ZEAMMB73_Zm00001d038929 (ATP synthase subunit beta) in Zea mays

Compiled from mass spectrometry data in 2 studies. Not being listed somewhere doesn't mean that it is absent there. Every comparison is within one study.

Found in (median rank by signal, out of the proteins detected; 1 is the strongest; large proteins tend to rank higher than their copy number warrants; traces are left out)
- embryo: rank 81 of 1700 (1 study)
- callus: rank 160 of 1400 (1 study)
- root: rank 500 of 5200 (1 study)

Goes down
- callus induced in culture from mature zygotic embryos of maize Tuxpeño VS-535 vs mature zygotic embryos of maize Tuxpeño VS-535 | callus induced from mature embryo (one month) vs mature embryo | 3-fold (n=3)